COLlagen (col-42) in Caenorhabditis elegans [Q8I4C0]

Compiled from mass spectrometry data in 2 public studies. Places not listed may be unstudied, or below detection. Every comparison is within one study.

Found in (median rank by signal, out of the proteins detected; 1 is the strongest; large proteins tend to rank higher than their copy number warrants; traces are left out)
young adult — #3400 of 5400 (1 study)

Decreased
UV-B (60 mJ/cm2, 6 h) vs mock treatment [whole L1 larvae of Caenorhabditis elegans (wild type N2)]: 3.3-fold (n=5)
UV-B (60 mJ/cm2, 6 h) vs mock treatment [whole L1 larvae of Caenorhabditis elegans lin-52(n771) mutants]: 2.4-fold (n=5)
cisplatin (300 ug/ml, 6 h) vs untreated, in sek-1 mutants [1-day-old adult Caenorhabditis elegans sek-1 mutant worms]: 1.8-fold (n=4)